## Serpine1 (Plasminogen activator inhibitor 1) in Mus musculus

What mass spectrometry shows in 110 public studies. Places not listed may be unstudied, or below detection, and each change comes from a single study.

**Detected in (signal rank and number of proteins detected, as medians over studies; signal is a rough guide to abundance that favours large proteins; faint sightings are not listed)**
  podocytes | rank 58 of 7400 (1 study)
  lung fibroblasts | rank 190 of 7100 (1 study)
  NCU10K cells | rank 460 of 3600 (1 study)
  pulmonary artery smooth muscle cells | rank 470 of 2200 (1 study)
  tenocytes | rank 920 of 6200 (1 study)
  cultured microglia | rank 990 of 7000 (1 study)
  renal proximal tubule cells | rank 560 of 2000 (1 study)
  pericytes | rank 960 of 5000 (1 study)
  embryonic fibroblasts | rank 1300 of 6400 (15 studies, middle half 650 to 1800)
  lymph node fibroblastic reticular cells | rank 920 of 2800 (1 study)
  hepatocytes | rank 1800 of 6600 (3 studies, 960 to 3600)
  RAW264.7 cells | rank 1100 of 1900 (2 studies, 720 to 1400)
  thoracic aorta | rank 2200 of 7900 (1 study)
  NIH-3T3 cells | rank 1900 of 5800 (2 studies, 1300 to 2600)
  Pfa1 cells | rank 1700 of 4100 (1 study)
  fibroblasts | rank 2600 of 7900 (1 study)
  Pfa1 embryonic fibroblasts | rank 1300 of 1900 (1 study)
  primary hepatocytes | rank 2300 of 4900 (2 studies, 2000 to 2500)
  granulosa cells | rank 1800 of 3200 (1 study)
  iKras PDAC cells | rank 2500 of 5100 (1 study)
  colon epithelial cells | rank 2400 of 4700 (1 study)
  C2C12 cells | rank 2800 of 6100 (2 studies, 2300 to 3400)
  Th17 cells | rank 2900 of 6000 (1 study)
  C2C12 myotubes | rank 2700 of 5300 (2 studies, 2100 to 3300)
  liver sinusoidal endothelial cells | rank 3100 of 6500 (1 study)
  CLU177 cells | rank 2500 of 4100 (1 study)
  pancreatic cancer organoids | rank 2800 of 5100 (1 study)
  primary myoblasts | rank 2700 of 4100 (1 study)
  cortical astrocytes | rank 3600 of 6500 (1 study)
  bone marrow-derived macrophages | rank 4000 of 7800 (3 studies, 3400 to 4500)
  CD8+ T cells | rank 4000 of 7700 (1 study)
  Th2 cells | rank 4400 of 7200 (1 study)
  E0771 cells | rank 4100 of 6000 (1 study)
  hepatoma cells | rank 4900 of 8600 (1 study)
  Hepa 1-6 cells | rank 4800 of 7800 (1 study)
  ML-1 cells | rank 4900 of 7000 (1 study)

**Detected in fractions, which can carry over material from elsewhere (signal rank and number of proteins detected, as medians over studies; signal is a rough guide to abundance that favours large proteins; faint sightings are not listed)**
  Renca cells, extracellular vesicles | rank 1 of 840 (1 study)
  pancreatic stellate cells, culture medium | rank 2 of 260 (1 study)
  cardiac fibroblasts, culture medium | rank 1 of 34 (1 study)
  brain endothelial cells, culture medium | rank 26 of 2000 (1 study)
  dermal fibroblasts, culture medium | rank 20 of 1100 (2 studies, 1 to 40)
  pancreatic ductal adenocarcinoma cells, integrin adhesion complexes | rank 37 of 420 (1 study)
  SCLC cells, extracellular vesicles | rank 98 of 2300 (1 study)
  prostate organoids, culture medium | rank 38 of 310 (1 study)
  embryonic fibroblasts, culture medium | rank 110 of 2200 (2 studies, 83 to 140)
  fibroblasts, culture medium | rank 110 of 1900 (2 studies, 47 to 170)
  astrocytes, culture medium | rank 150 of 3400 (1 study)
  dermal fibroblasts, extracellular matrix | rank 43 of 250 (1 study)
  mouse embryonic fibroblasts, extracellular vesicles | rank 61 of 280 (1 study)
  primary hepatocytes, culture medium | rank 220 of 2900 (1 study)
  reprogrammed hepatocytes, culture medium | rank 240 of 1700 (1 study)
  pancreatic cancer cells, culture medium | rank 390 of 2800 (1 study)
  placenta, extracellular vesicles | rank 310 of 1200 (1 study)
  gonadal white adipocytes, culture medium | rank 740 of 6900 (1 study)
  MC38 cells, culture medium | rank 390 of 1800 (1 study)
  hepatic stellate cells, cytosol | rank 900 of 3100 (1 study)
  small intestinal epithelial cells, membranes | rank 1300 of 6400 (1 study)
  embryonic fibroblasts, membranes | rank 1000 of 3700 (1 study)
  C2C12 cells, cytoplasm | rank 1700 of 6900 (1 study)

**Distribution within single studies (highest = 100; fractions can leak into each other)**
  cultured microglia 100
  fractions of 4T1 cells: motile vesicles 100, small extracellular vesicles 38, blebbisomes 31, 2800 g pellet 14, down to large extracellular vesicles 11

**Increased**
  whole aorta of Srf-floxed mice treated with tamoxifen | smooth muscle Srf knockout vs Cre-negative control | 4.4-fold (n=6)
  whole aorta of Srf-floxed mice treated with tamoxifen | angiotensin II infusion vs no angiotensin II, in control mice | 3.8-fold (n=6)
  whole aorta of Srf-floxed mice treated with tamoxifen | smooth muscle Srf knockout vs Cre-negative control, both infused with angiotensin II | 1.9-fold (n=6)
  cytoplasmic fraction of bone marrow cells from INR leukemic mice co-cultured with bone marrow endothelial cells | Compound 27 Elovl1 inhibitor (5 days) vs vehicle | 4.6-fold (n=3)
  membrane fraction of bone marrow cells from INR leukemic mice co-cultured with bone marrow endothelial cells | Compound 27 Elovl1 inhibitor (7 days) vs vehicle | 4.7-fold (n=3)
  conditioned serum-free medium of differentiated C2C12 myotubes | insulin (10 nM, 6 h) vs untreated | 3.9-fold (n=5)
  newly synthesized secreted proteins from short-term cultured primary cardiac fibroblasts of healthy adult mice | TGF-β1 vs TGF-β receptor inhibitor SB-431542 | 3.7-fold (n=6)
  cerebrospinal fluid of 3-month-old C57BL/6J mice | pexidartinib (PLX3397) microglia depletion vs untreated control | 2.3-fold (n=9)
  mouse embryonic fibroblasts and early iPSC colonies during reprogramming with Yamanaka factors | CYLD-deficient vs wild-type, day 3 of reprogramming | 4.2-fold (n=3)
  TRF2ts Trf2-/-;p53-/- mouse embryonic fibroblasts | LB100 vs control shRNA without drug, both after 3 h telomere uncapping at 37 °C | 1.6-fold (n=3)
  isolated glomeruli from kidneys of mice | nephrin immunization vs PBS control | 3.8-fold (n=6)
  heart tissue of mice | heterozygous Chchd10 mutant knock-in vs wild type | 3.8-fold (n=4)
  mouse Hepa1-6 hepatoma cells | 6-AN/Cys@ZIF-8 (24 h) vs untreated | 2.4-fold (n=4)
  conditioned medium (secretome) of cultured wild-type mouse hepatocytes | TGFB1 vs untreated, in wild-type hepatocytes | 16-fold (n=4)
  conditioned medium (secretome) of cultured c-Rel knockout mouse hepatocytes | TGFB1 vs untreated, in c-Rel knockout hepatocytes | 9.3-fold (n=4)
  primary hepatocytes isolated from mouse liver, cultured | Lrrc58 siRNA B vs scramble siRNA | 1.3-fold (n=5)
  hippocampus of adult male C57BL/6N mice | pilocarpine-induced status epilepticus vs mock treatment, both 24 h after, diazepam given to both | 2.8-fold (n=4)
  kidney of male mice | ischemia-reperfusion injury vs sham, both on control diet | quantified only in IRI control diet (n=3)
  kidney of male mice | ischemia-reperfusion injury vs sham, both on methionine-deprived diet | quantified only in IRI Met-deprived (n=3)
  isolated glomeruli of mice | anti-THSD7A IgG vs control IgG, in wild-type mice | 1.7-fold (n=7)
  lung tissue of mice | bleomycin-induced fibrosis at day 28 vs healthy day 0 | 1.9-fold (n=4)
  quiescent primary lung fibroblasts from mice, grown to confluence in culture | 32 °C vs 37 °C, both in 350 mOsm/l medium | 1.9-fold (n=2)
  microdissected small cell lung cancer tumor areas from formalin-fixed lungs of RPF genetically engineered mice | cisplatin-treated repopulating lesions vs vehicle-treated central lesions | 9-fold (n=4)
  cultured primary mouse mast cells | IgE and IL-33 vs untreated | 5.4-fold (n=4)
  cultured primary mouse mast cells | IL-4 and IL-33 vs untreated | 3.5-fold (n=4)
  cultured primary mouse mast cells | IgE, IL-4 and IL-33 vs untreated | 1.7-fold (n=4)
  mouse embryonic fibroblast (MEF) cells | osmotic stress (sucrose 450 mosm/L, 24 h) vs control medium, both mock transfected | 6.6-fold (n=5)
  mouse embryonic fibroblast (MEF) cells | osmotic stress (sucrose 450 mosm/L, 24 h) vs control medium, both Bpgm knockdown | 11-fold (n=5)
  primary hepatocytes isolated from liver of adult male C57BL/6NTac mice and 2D-cultured vs liver of adult male C57BL/6NTac mice | 24 h 2D culture of primary hepatocytes vs whole liver | quantified only in Cultured 24 h (n=8)
  primary myoblasts isolated from mouse gastrocnemius muscle and expanded in culture | ERK inhibitor (24 h) vs DMSO | 3.8-fold (n=3)
  mouse RAW264.7 macrophage cell line | IFN-γ and LPS (24 h) vs untreated | 13-fold (n=3, technical repeats)
  serum-free culture medium (secretome) of mouse RAW264.7 macrophages | repeated LPS stimulation (LPS-tolerant) vs untreated | 24-fold (n=4)
  RAW264.7-Dox-Cas9 mouse macrophage cells with Cas9 induced by doxycycline | LPS vs untreated, in ROSA control knockout cells | 4.5-fold (n=3)
  serum-free culture medium (secretome) of mouse RAW 264.7 macrophage cells | LPS (24 h) vs untreated | 45-fold (n=3)
  superior mesenteric artery of 14-week-old mice | smooth muscle-specific LRP1 knockout vs wild type | quantified only in LRP1 knockout (n=4)
  visceral white adipose tissue of adult male C57BL/6 mice | high-fat diet vs control diet | quantified only in HFD (n=6)

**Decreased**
  secreted proteins in concentrated culture supernatant of mouse 9091 pancreatic cancer cells | trametinib plus nintedanib (3 days) vs untreated | quantified only in 9091 control (n=3)
  secreted proteins in concentrated culture supernatant of mouse 9091 pancreatic cancer cells | trametinib plus nintedanib (7 days) vs untreated | quantified only in 9091 control (n=3)
  cultured dorsal root ganglion explants of adult wild-type mice | oxaliplatin (25 uM, 48 h) vs vehicle | 1.7-fold (n=4)
  mouse embryonic fibroblasts and early iPSC colonies during reprogramming with Yamanaka factors | day 3 vs day 0 of reprogramming, wild-type | 20-fold (n=3)
  mouse embryonic fibroblasts and early iPSC colonies during reprogramming with Yamanaka factors | day 3 vs day 0 of reprogramming, CYLD-deficient | 6.1-fold (n=3)
  mouse embryonic fibroblasts with wild-type eIF2α (S/S) | 200 nM halofuginone (5 h) vs untreated, in eIF2α S/S cells | 1.6-fold (n=2)
  mouse embryonic fibroblasts with non-phosphorylatable eIF2α (S51A, A/A) | 200 nM halofuginone (5 h) vs untreated, in eIF2α A/A cells | 1.3-fold (n=2)
  immortalized mouse embryonic fibroblasts | Clpp knockout vs control, both with non-targeting siRNA | 1.9-fold (n=3)
  immortalized mouse embryonic fibroblasts | Lonp1 siRNA knockdown (48 h) vs non-targeting siRNA | quantified only in control (n=3)
  immortalized mouse embryonic fibroblasts | Clpp knockout plus Lonp1 knockdown vs control | quantified only in control (n=3)
  conditioned Opti-MEM medium (secretome) of doxycycline-induced Cas9 mouse embryonic fibroblasts | Dmxl1 and Dmxl2 double knockout vs control sgRNA | 9-fold (n=5)
  medium conditioned for 24 h by gonadal white adipose tissue adipocytes from high-fat-diet-fed mice | medium from Atg7 knockout adipocytes vs medium from wild type adipocytes, both on high-fat diet | 7.9-fold (n=4)
  kidney of male mice | methionine-deprived diet vs control diet, both after ischemia-reperfusion injury | 2.2-fold (n=3)
  mouse kidney medullary (KM) cells | ethanol vs untreated, in wild-type cells | quantified only in WT untreated (n=3)
  Lin-negative leukemia stem cells sorted from spleens of leukemic mice | Slc6a6 (TauT) knockout vs wild type | 3.4-fold (n=5)
  allograft tumors of mouse melanoma cells grown in C57BL/6 mice | Ndufs4 knockout vs non-targeting control | 1.7-fold (n=4)
  mouse prostate cancer MPC3 cells | RNF185 shRNA knockdown vs empty pLKO vector control | quantified only in pLKO control (n=3)
  NIH3T3 mouse fibroblast stable clones expressing human Erk1 | Erk1 R84S vs wild-type Erk1, day 3 | 2.2-fold (n=3)
  NIH3T3 mouse fibroblast stable clones expressing human Erk1 | Erk1 R84H vs wild-type Erk1, day 3 | 3.2-fold (n=3)
  conditioned medium of cultured pancreatic cancer cells derived from KPCP mouse tumors | BB94 vs DMSO | 2-fold (n=3)
  RAW264.7-Dox-Cas9 mouse macrophage cells with Cas9 induced by doxycycline | Psmb7 knockout vs ROSA control knockout, both stimulated with LPS | 1.8-fold (n=3)

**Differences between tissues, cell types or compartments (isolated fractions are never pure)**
  extracellular vesicles from mouse 4T1 breast cancer cells | MoVes vs small EVs | 2.9-fold higher (n=3)
  extracellular vesicles from mouse 4T1 breast cancer cells | MoVes vs large EVs | 7.8-fold higher (n=3)